# Saccharomyces cerevisiae Geranylgeranyl transferase type-2 subunit alpha (BET4) [Q00618]

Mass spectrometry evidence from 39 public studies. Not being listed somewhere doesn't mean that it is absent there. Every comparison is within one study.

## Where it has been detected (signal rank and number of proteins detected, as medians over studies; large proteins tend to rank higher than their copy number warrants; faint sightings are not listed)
* cultured cells  no. 1900 of 3800 (36 studies, middle half 1700 to 2300)

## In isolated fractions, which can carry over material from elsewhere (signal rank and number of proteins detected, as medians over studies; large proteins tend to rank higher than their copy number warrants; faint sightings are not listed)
* cultured cells, chromatin  no. 1100 of 4000 (1 study)

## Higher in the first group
* tunicamycin (4 h) vs untreated [wild-type Saccharomyces cerevisiae cells grown in SCD medium]: 2.2-fold (n=4)
* tunicamycin (4 h) vs untreated, in rpn4 deletion cells [wild-type Saccharomyces cerevisiae cells grown in SCD medium]: 1.8-fold (n=4)
* ups1Δ vs wild type [Saccharomyces cerevisiae cells grown in synthetic complete glucose medium]: 2.4-fold (n=4)
* 8 mM DTT (2 h) vs untreated [whole-cell homogenate of Saccharomyces cerevisiae (strain SSY122) cells grown in SCD medium]: 1.8-fold (n=3)
* 2 ug/ml tunicamycin (3 h) vs untreated [whole-cell homogenate of Saccharomyces cerevisiae (strain SSY122) cells grown in SCD medium]: 1.8-fold (n=3)

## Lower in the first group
* nitrogen limitation (C/N 30) vs carbon limitation [Saccharomyces cerevisiae chemostat cultures at dilution rate 0.2 per hour]: 1.4-fold (n=2)
* nitrogen limitation (C/N 50) vs carbon limitation [Saccharomyces cerevisiae chemostat cultures at dilution rate 0.2 per hour]: 1.5-fold (n=2)
* UPF3 deletion vs wild type [Saccharomyces cerevisiae cells]: 1.5-fold (n=4)